Title: Probasin (Pbsn), Mus musculus [O08976]

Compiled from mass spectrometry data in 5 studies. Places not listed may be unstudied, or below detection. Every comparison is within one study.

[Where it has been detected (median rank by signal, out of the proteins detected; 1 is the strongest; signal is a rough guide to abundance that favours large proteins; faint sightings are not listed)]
* prostate: no. 40 of 3100 (2 studies, 18 to 63)
* urine: no. 170 of 1200 (2 studies, 120 to 220)

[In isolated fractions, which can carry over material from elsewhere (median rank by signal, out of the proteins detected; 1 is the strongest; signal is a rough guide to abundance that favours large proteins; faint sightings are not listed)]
* prostate dorsolateral lobe, extracellular matrix: no. 210 of 1200 (1 study)